**ATP binding cassette subfamily C member 4 (ABCC4), Chlorocebus sabaeus**

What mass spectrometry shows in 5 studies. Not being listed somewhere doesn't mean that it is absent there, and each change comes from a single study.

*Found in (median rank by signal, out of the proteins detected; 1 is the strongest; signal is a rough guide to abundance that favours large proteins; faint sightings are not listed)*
Vero E6 cells [rank 1100 of 5100 (2 studies, 380 to 1800)]
Vero E6 cells (Chlorocebus sabaeus with Severe acute respiratory syndrome coronavirus 2) [rank 1100 of 4300 (4 studies, 510 to 1700)]
COS-7 cells [rank 3500 of 7900 (1 study)]